## TUBA8 – Tubulin alpha-8 chain in Homo sapiens [Q9NY65]

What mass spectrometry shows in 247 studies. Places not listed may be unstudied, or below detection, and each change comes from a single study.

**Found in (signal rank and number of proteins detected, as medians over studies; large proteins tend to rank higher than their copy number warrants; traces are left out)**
occipital cortex: #3 of 3800 (1 study)
temporal lobe: #4 of 3800 (1 study)
parietal cortex: #8 of 3700 (1 study)
medulla oblongata: #8 of 2900 (1 study)
retina: #17 of 2100 (1 study)
Purkinje cells: #26 of 3400 (1 study)
brain organoids (Homo sapiens with Oropouche virus): #36 of 5200 (1 study)
placenta: #38 of 2500 (1 study)
PANC-1 cells: #61 of 5300 (3 studies, 43 to 4100)
thyroid: #41 of 2200 (1 study)
appendix: #42 of 2000 (1 study)
C-33 A cells: #35 of 1400 (1 study)
umbilical vein endothelial cells: #58 of 3500 (2 studies, 45 to 72)
SiHa cells: #46 of 1400 (1 study)
dentate gyrus: #85 of 4900 (1 study)
BE(2)-C cells: #120 of 7400 (1 study)
tonsil: #86 of 2200 (1 study)
anus: #97 of 2600 (1 study)
trophectoderm-like cells: #180 of 8600 (1 study)
ovary: #96 of 2300 (1 study)
anterior lens capsule: #180 of 5500 (1 study)
seminal vesicle: #110 of 1800 (1 study)
SEM cells: #280 of 8100 (1 study)
blood platelets: #190 of 3200 (3 studies, 190 to 740)
platelets: #220 of 3100 (7 studies, 140 to 520)
articular chondrocytes: #340 of 7200 (1 study)
temporal cortex: #370 of 4800 (2 studies, 220 to 530)
trigeminal ganglion: #280 of 2300 (1 study)
OV81.2 cells: #520 of 7200 (1 study)
middle temporal gyrus: #380 of 3200 (1 study)
sensorimotor cortex: #400 of 3200 (1 study)
substantia nigra: #510 of 5000 (2 studies, 220 to 800)
soleus muscle: #450 of 3600 (1 study)
peripheral blood mononuclear cells: #620 of 6300 (3 studies, 540 to 1200)
thrombus: #380 of 2300 (1 study)
patient-derived tumoroids: #680 of 6600 (1 study)
olfactory bulb: #470 of 3000 (2 studies, 390 to 540)
entorhinal cortex: #590 of 4800 (1 study)
left ventricle myocardium: #450 of 2700 (3 studies, 360 to 760)
cerebral cortex: #650 of 5500 (5 studies, 370 to 1600)
WM239A cells: #750 of 7200 (1 study)
left ventricle: #630 of 5000 (5 studies, 520 to 1200)
left atrium: #650 of 5300 (1 study)
heart: #530 of 3500 (4 studies, 180 to 700)
blood: #540 of 3400 (1 study)
heart left ventricle: #540 of 3100 (5 studies, 270 to 720)
CA1 region of hippocampus: #730 of 5300 (1 study)
NBL-S cells: #640 of 3900 (1 study)
NLF cells: #640 of 3600 (1 study)
white matter: #560 of 2600 (5 studies, 12 to 930)
type 2 skeletal muscle fibers: #480 of 1900 (1 study)
HPNE cells: #600 of 2600 (2 studies, 54 to 1100)
brain parenchyma: #280 of 570 (1 study)
interventricular septum: #870 of 5400 (1 study)
cerebellum: #720 of 3700 (5 studies, 11 to 910)
sperm: #760 of 4000 (5 studies, 8 to 1800)
hippocampus: #780 of 4100 (4 studies, 580 to 1000)
myocardium: #660 of 2800 (1 study)
right atrium: #900 of 5200 (2 studies, 760 to 1000)
medulloblastoma: #1100 of 7700 (2 studies, 110 to 2100)
MO3.13 cells: #540 of 1700 (2 studies, 170 to 910)
prefrontal cortex: #970 of 5000 (2 studies, 440 to 1500)
perirhinal cortex: #960 of 4900 (1 study)
leukemic stem/progenitor cells: #1300 of 7800 (1 study)
skeletal muscle fibers: #680 of 2200 (7 studies, 640 to 1500)
right ventricle myocardium: #760 of 2600 (1 study)
right atrial appendage: #950 of 3900 (1 study)
motor cortex: #840 of 3000 (1 study)
type 1 skeletal muscle fibers: #660 of 1900 (1 study)
OV231 cells: #1300 of 7200 (1 study)
brain: #960 of 3800 (5 studies, 3 to 2300)
amygdala: #660 of 1700 (1 study)
brainstem: #1000 of 4000 (1 study)
skeletal muscle: #770 of 2200 (15 studies, middle half 510 to 790)
premotor cortex: #1100 of 3700 (1 study)
frontal cortex: #1100 of 3700 (5 studies, 4 to 2700)
left atrial appendage: #850 of 2200 (1 study)
infected red blood cells (Plasmodium falciparum with Homo sapiens): #860 of 1900 (1 study)
mobilized peripheral blood CD34+ cells: #1800 of 8300 (1 study)
PEO1 cells: #1600 of 6300 (1 study)
cerebellar cortex: #790 of 1500 (1 study)
SW1463 cells: #2000 of 8600 (1 study)
melanoma: #1800 of 7400 (2 studies, 1100 to 2600)
A673 cells: #1800 of 5900 (2 studies, 540 to 3000)
HPAF-II cells: #1600 of 4900 (1 study)
occipital artery: #1500 of 4200 (1 study)
dorsolateral prefrontal cortex: #1300 of 2800 (1 study)
medulloblastoma tumor: #2200 of 8300 (1 study)
RS4;11 cells: #1800 of 5800 (1 study)
high-grade glioma: #1400 of 3500 (2 studies, 780 to 2100)
cultured cancer cells: #2200 of 8300 (1 study)
Capan-2 cells: #1900 of 4900 (1 study)
liver: #2000 of 5400 (5 studies, 76 to 3700)
myotubes: #2000 of 4800 (1 study)
lung tumor: #2400 of 6800 (2 studies, 340 to 4500)
skull: #2200 of 5100 (1 study)
muscle-tendon tissue: #1700 of 3000 (1 study)
MDA-MB-231 cells: #2300 of 5700 (5 studies, 86 to 4700)
SKM-1 cells: #2400 of 6000 (1 study)
UPMM2 cells: #1700 of 3000 (1 study)
glioblastoma tumor: #1800 of 3100 (1 study)
U2OS cells: #2700 of 6700 (3 studies, 1800 to 4600)
hepatocytes: #2200 of 4500 (1 study)
adrenal gland: #2500 of 5600 (2 studies, 43 to 5000)
SD-1 cells: #2700 of 5700 (1 study)
SET-2 cells: #2700 of 5900 (1 study)
subcutaneous adipose tissue: #2500 of 4800 (2 studies, 1200 to 3700)
vertebra: #2700 of 5700 (1 study)
UT-7 cells: #2800 of 5900 (1 study)
meninges: #2100 of 3100 (1 study)
LOUCY cells: #2300 of 3600 (1 study)
Huh7 cells: #3500 of 8300 (2 studies, 2400 to 4600)
OVCAR-3 cells: #3600 of 8700 (2 studies, 710 to 6400)
KURAMOCHI cells: #2700 of 5100 (1 study)
testis: #3000 of 5700 (1 study)
vertebra bone marrow: #2900 of 5400 (1 study)
ovarian tumor: #3800 of 8900 (1 study)
IGROV1 cells: #2900 of 5200 (1 study)
pheochromocytoma cells: #2500 of 3600 (1 study)
T47D cells: #3000 of 5200 (2 studies, 1300 to 4700)
Hs 578T cells: #3100 of 5500 (1 study)
lung: #3900 of 8800 (3 studies, 73 to 4500)
blastocyst: #3200 of 5800 (1 study)
PLB-985 cells: #3200 of 5900 (1 study)
OCI-AML3 cells: #2800 of 4300 (1 study)
NIH:OVCAR-3 cells: #3000 of 4900 (1 study)
HEK293T cells: #3500 of 6500 (4 studies, 1300 to 6500)
liver spheroids: #3300 of 5900 (1 study)
SW620 cells: #3800 of 7200 (1 study)
MCF-7 cells: #3300 of 5400 (5 studies, 97 to 5200)
temporal artery: #2900 of 4200 (1 study)
MEL202 R625G-DEG cells: #4000 of 7900 (1 study)
SK-OV-3 cells: #3200 of 4900 (1 study)
A375 cells: #4100 of 8000 (2 studies, 2800 to 5400)
KG-1a cells: #3600 of 6000 (1 study)
astrocytes (Homo sapiens with Severe acute respiratory syndrome coronavirus 2): #3500 of 5600 (1 study)
OVSAHO cells: #3300 of 5000 (1 study)
iPSC-derived cardiomyocytes: #5000 of 11000 (1 study)
JHOC-5 cells: #3400 of 5100 (1 study)
A549 cells (Homo sapiens with Simian adenovirus Y25 with Severe acute respiratory syndrome coronavirus 2): #3900 of 6400 (1 study)
HCT116 cells: #3800 of 5900 (3 studies, 720 to 3800)
UM-UC-3 cells: #3600 of 5200 (1 study)
RKO cells: #4300 of 7300 (2 studies, 4100 to 4500)
CD8+ CAR-T cells: #4000 of 6400 (1 study)
HEL92.1.7 cells: #3800 of 5800 (1 study)
peripheral blood leukemia cells: #3800 of 5800 (1 study)
AML cells: #4200 of 6600 (1 study)
Kasumi-1 cells: #4000 of 5900 (1 study)
bone marrow plasma cells: #4000 of 5900 (1 study)
pancreatic neuroendocrine neoplasm: #4400 of 7000 (1 study)
iPSC-derived retinal pigment epithelium: #4600 of 7600 (1 study)
Huh7 cells (Homo sapiens with MERS coronavirus): #4400 of 6900 (1 study)
iPSC-derived dopaminergic neurons: #5000 of 8800 (1 study)
OCI-AML2 cells: #4200 of 6100 (1 study)
THP-1 cells: #4300 of 6100 (1 study)
metastatic pancreatic ductal adenocarcinoma tumor: #4700 of 7000 (1 study)
LNCaP AI cells: #4600 of 6700 (1 study)
kidney tubular epithelial cells: #5400 of 9200 (1 study)
293T cells: #4900 of 7600 (1 study)
iPSC-derived astrocytes (Homo sapiens with JC polyomavirus): #5000 of 7600 (1 study)
293T cells (Homo sapiens with Severe acute respiratory syndrome coronavirus 2): #5100 of 7600 (1 study)
NALM-6 cells: #5300 of 8100 (1 study)
liver endothelial cells: #5500 of 8400 (1 study)
HUVEC: #5600 of 8500 (1 study)
HT-1080 cells: #5700 of 8500 (2 studies, 5200 to 6200)
endothelial colony forming cells: #5700 of 8300 (1 study)
LS180 cells: #7000 of 11000 (1 study)

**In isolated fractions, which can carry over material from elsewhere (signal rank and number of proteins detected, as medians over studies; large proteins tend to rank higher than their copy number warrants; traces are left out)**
frontal cortex, extracellular matrix: #3 of 900 (1 study)
retina, extracellular vesicles: #6 of 1300 (1 study)
middle frontal gyrus, membranes: #7 of 1700 (1 study)
subventricular zone, extracellular matrix: #8 of 700 (1 study)
brain white matter, myelin: #23 of 4600 (1 study)
prefrontal cortex, extracellular vesicles: #21 of 820 (1 study)
H69AR cells, membranes: #25 of 830 (1 study)
hippocampus, extracellular vesicles: #27 of 870 (1 study)
caudate nucleus, extracellular vesicles: #28 of 840 (1 study)
MRC-5 cells, membranes: #43 of 870 (1 study)
HEK293 cells, soluble fraction: #120 of 4300 (1 study)
LS1034 cells, culture medium: #270 of 5700 (1 study)
Jurkat cells, extracellular vesicles: #190 of 1600 (1 study)
cerebral cortex, insoluble fraction: #210 of 1200 (1 study)
frontal cortex, sarkosyl-insoluble fraction: #290 of 2100 (1 study)
platelets, secretome: #290 of 1900 (1 study)
platelets, extracellular vesicles: #200 of 810 (1 study)
angular gyrus, Sarkosyl-soluble fraction: #500 of 4000 (1 study)
blood plasma, depleted of abundant proteins: #570 of 3900 (2 studies, 330 to 820)
angular gyrus, sarkosyl-insoluble fraction: #1100 of 7500 (1 study)
cerebral cortex, synaptoneurosomes: #1200 of 5400 (1 study)
cerebral cortex, microvessels: #1500 of 6100 (1 study)
spinal cord, synaptoneurosomes: #1500 of 5500 (1 study)

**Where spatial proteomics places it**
cytosol: NCI-H2009 cells, NCI-H727 cells, Flp-In 293 cells, SGBS adipocytes

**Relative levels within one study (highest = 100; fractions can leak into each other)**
RS4;11 cells 100, SKM-1 cells 67, MM1 cells 58, SET-2 cells 50, down to ML-2 cells 9
SK-MEL-1 cells 100, RPMI-7951 cells 38, SH-4 cells 32, A375 cells 24, down to SK-MEL-3 cells 15
ALL-PO cells 100, KOPN-8 cells 82, 380 cells 81, COG-LL-394h cells 68, down to MOLT-3 cells 8
white adipose tissue 100, stromal vascular fraction 43, adipocytes 33
fractions of MDA-MB-231 cells: small extracellular vesicles 100, motile vesicles 89, blebbisomes 73, large extracellular vesicles 36

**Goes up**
SARS-CoV-2 infection vs mock, in primary human brain astrocytes cultured from healthy cortical tissue: 1.8x (n=3)
SARS-CoV-2 infection (24 h) vs mock, in human Calu-3 cells: 1.8x (n=3)
testosterone, follistatin and myokine cocktail combined vs untreated, in human embryonic stem cell-derived skeletal muscle myotubes (GENEA016 line) differentiated in culture: 2.2x (n=3)
follistatin vs untreated, in human embryonic stem cell-derived skeletal muscle myotubes (GENEA016 line) differentiated in culture: 2x (n=3)
RSL3 vs vehicle (DMSO), in human HT-1080 fibrosarcoma cells: 1.4x (n=3)
9 days of differentiation vs undifferentiated iPSCs, in human iPSC-derived NGN2-induced glial-free excitatory neurons (igNeurons) differentiated from iPSCs: 6.5x (n=3)
day 40 neurons vs undifferentiated iPSCs, in human iPSC-derived NGN2-induced glial-free excitatory neurons (igNeurons) differentiated from iPSCs: 8.7x (n=3)
HFrEF without right ventricular dysfunction vs non-failing donor hearts, in left ventricular myocardium of human hearts: 2x (n=10)
HFrEF with right ventricular dysfunction vs non-failing donor hearts, in left ventricular myocardium of human hearts: 1.8x (n=10)
day 15 of differentiation vs day 0, wild type, in human LUHMES cells differentiated towards neurons in culture: 5.4x (n=3)
tamoxifen-resistant (TAMR) cells with 4-hydroxytamoxifen vs parental cells in normal medium, in human MCF7 breast cancer cells: 1.8x (n=3)
PLXNB2 siRNA knockdown vs control siRNA, both as clusters, in human MDA-MB-231 breast cancer cells: 1.8x (n=3)
day 10 vs day 1 of differentiation, with IGF1, in primary human myotubes differentiated in culture from skeletal muscle myoblasts in serum-free medium: 1.7x (n=4)
HFrEF without right ventricular dysfunction vs non-failing donor hearts, in right ventricular myocardium of human hearts: 1.7x (n=10)
4 days vs 0 min of differentiation, in human pluripotent stem cells differentiating into cerebral organoids: 1.6x (n=4)
Sertoli cell only syndrome vs obstructive azoospermia with normal spermatogenesis, in formalin-fixed paraffin-embedded testis biopsies from men with azoospermia: 1.6x (n=9)
reconditioning with whole blood vs decellularized, in tissue-engineered human veins: 2.2x (n=15)

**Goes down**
ITM2B knockdown vs control, in migrasomes purified from human 786-O renal carcinoma cells: 1.8x (n=3)
adrenocortical tumour vs normal adrenal tissue, in adrenal gland tissue from children: 2.3x (n=32)
7 days storage vs immediate processing, citrate tube, in large extracellular vesicles isolated from blood plasma of healthy adults: 5.2x (n=3)
c9+FTLD-TDP vs healthy control, in brain tissue from human donors: 2.3x (n=10)
triple-negative breast tumor vs matched adjacent non-tumor tissue, in surgically resected breast tissue from patients with triple-negative breast cancer: 3.3x (n=9)
development group (neonates and infants) vs children and adults, in brain microvessels isolated from post-mortem human cortex: 5.2x (n=10)
10 mM FAC vs untreated, in human Huh7 hepatoma cells: 1.7x (n=4)
1 mM FAC with copper vs untreated, in human Huh7 hepatoma cells: 1.9x (n=4)
10 mM FAC with copper vs untreated, in human Huh7 hepatoma cells: 1.9x (n=4)
day 4 vs day 0 of neuronal differentiation, in H9 human embryonic stem cells differentiating into induced neurons by NGN2 induction: 1.4x (n=2)
day 6 vs day 0 of neuronal differentiation, in H9 human embryonic stem cells differentiating into induced neurons by NGN2 induction: 1.9x (n=2)
day 8 vs day 0 of neuronal differentiation, in H9 human embryonic stem cells differentiating into induced neurons by NGN2 induction: 2.4x (n=2)
day 10 vs day 0 of neuronal differentiation, in H9 human embryonic stem cells differentiating into induced neurons by NGN2 induction: 2.2x (n=2); this study has 2 more such comparisons
iPSC 201B7 vs parental dermal fibroblasts, in human induced pluripotent stem cells 201B7 vs human dermal fibroblasts HDF1388 in culture: quantified only in Fibroblasts (n=3)
imatinib-resistant ImR vs parental K562, both drug-free, in human K562 chronic myeloid leukemia cells and their imatinib-resistant derivative ImR: 1.4x (n=4)
co-culture with neural progenitor cells vs spheroids alone, in human MCF-7 breast cancer cells FACS-sorted from 3D spheroids: 1.9x (n=4)
palbociclib (7 days) vs DMSO, in serum-containing medium, in human MDA-MB-231 breast cancer cells: 1.3x (n=2)
semantic dementia vs non-demented controls, in laser-microdissected grey matter of temporal cortex from human post-mortem brain: 1.7x (n=22)
TBXT-inhibiting DARPin D4 vs control DARPin E3_5, both with non-targeting sgRNA, in human UM-Chor1 chordoma cells expressing Cas9: 1.9x (n=3)
TBXT-inhibiting DARPin D4 vs control DARPin E3_5, both with IGFBP3 knockout, in human UM-Chor1 chordoma cells expressing Cas9: 1.7x (n=3)

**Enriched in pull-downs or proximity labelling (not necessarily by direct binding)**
3xFLAG-AMBRA1 pull-down vs 3xFLAG alone, in anti-FLAG pull-downs from human BT-12 atypical teratoid rhabdoid tumor cells: 4x (n=5)
3xFLAG-AMBRA1 pull-down vs 3xFLAG alone, both with pevonedistat, in anti-FLAG pull-downs from human BT-12 atypical teratoid rhabdoid tumor cells: 2.2x (n=5)
3xFLAG-AMBRA1 pull-down vs 3xFLAG alone, in anti-FLAG pull-downs from human CHLA-266 atypical teratoid rhabdoid tumor cells: quantified only in CHLA266 AMBRA1 (n=5)
3xFLAG-AMBRA1 pull-down vs 3xFLAG alone, both with pevonedistat, in anti-FLAG pull-downs from human CHLA-266 atypical teratoid rhabdoid tumor cells: 2.8x (n=5)
APEX2-ULK1 vs APEX2 alone, both with non-targeting siRNA, in APEX2 proximity-labelling streptavidin pull-downs from human HEK293 Flp-In T-REx cells: 5.3x (n=3)
NUDT5-3xFlag pull-down vs untagged control pull-down, in anti-FLAG pull-downs from human HEK293T cells: 3.6x (n=3, technical repeats)
NUDT5 Y74F-3xFlag pull-down vs untagged control pull-down, in anti-FLAG pull-downs from human HEK293T cells: 4.3x (n=3, technical repeats)

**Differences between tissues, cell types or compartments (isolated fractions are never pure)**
isolated cerebral vessels vs bulk cortical tissue, in cortical brain tissue of healthy adult humans: 2.9x lower (n=4)
nucleus vs cytosol, in human neural stem cells: 1.5x lower (n=4)
RS4;11 B-ALL cells vs EBV B lymphoblastoid cells, in Homo sapiens cell surface: quantified only in EBV B cells (n=3)
skull vs pelvis, in Homo sapiens: 1.7x higher (n=15)
whole adipose tissue vs stromal vascular fraction, in Homo sapiens: 2.1x higher (n=7)

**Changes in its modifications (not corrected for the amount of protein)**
S439 phosphorylation (Q9NY65): CRP-XL (10 µg/ml, 5 min) vs resting, in washed blood platelets from healthy adult volunteers: 1.6x lower (n=5)